**Equus caballus ARPC5 (Actin-related protein 2/3 complex subunit 5) [F7B570]**

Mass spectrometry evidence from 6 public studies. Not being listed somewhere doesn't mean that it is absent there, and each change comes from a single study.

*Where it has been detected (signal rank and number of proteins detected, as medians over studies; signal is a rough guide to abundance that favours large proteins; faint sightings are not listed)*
- myofibroblasts; no. 430 of 3200 (1 study)
- articular cartilage; no. 500 of 3000 (1 study)
- endometrium; no. 510 of 2000 (1 study)
- superficial digital flexor tendon; no. 1200 of 4600 (1 study)
- common digital extensor tendon; no. 1200 of 3800 (1 study)
- deep digital flexor tendon; no. 1200 of 3900 (1 study)
- right atrium; no. 2000 of 4800 (1 study)
- left atrium; no. 1700 of 3500 (2 studies, 1500 to 1900)
- right ventricle; no. 2100 of 4600 (1 study)
- left ventricle; no. 2300 of 4500 (1 study)